**Heat shock protein family A (Hsp70) member 8 (HSPA8), Chlorocebus sabaeus**

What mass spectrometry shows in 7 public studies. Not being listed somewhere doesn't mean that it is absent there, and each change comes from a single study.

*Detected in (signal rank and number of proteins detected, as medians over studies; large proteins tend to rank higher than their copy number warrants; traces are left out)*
* COS-7 cells	rank 10 of 7900 (1 study)
* Vero E6 cells (Chlorocebus sabaeus with Severe acute respiratory syndrome coronavirus 2)	rank 8 of 2900 (6 studies, 2 to 15)
* Vero E6 cells	rank 12 of 5100 (2 studies, 8 to 15)